## Danio rerio Polyamine deacetylase HDAC10 (hdac10) [F1QCV2]

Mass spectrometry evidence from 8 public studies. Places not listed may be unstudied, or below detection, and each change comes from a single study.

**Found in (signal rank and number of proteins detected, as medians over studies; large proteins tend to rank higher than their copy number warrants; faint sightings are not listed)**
* PAC2 cells: no. 1200 of 6400 (1 study)
* liver: no. 1100 of 5200 (1 study)
* sperm: no. 1200 of 4700 (1 study)
* larva: no. 2600 of 6000 (1 study)
* atrium: no. 2500 of 5300 (1 study)
* embryo: no. 2800 of 5700 (2 studies, 2000 to 3500)
* ventricle: no. 2800 of 5000 (1 study)
* larval trunk: no. 3800 of 5700 (1 study)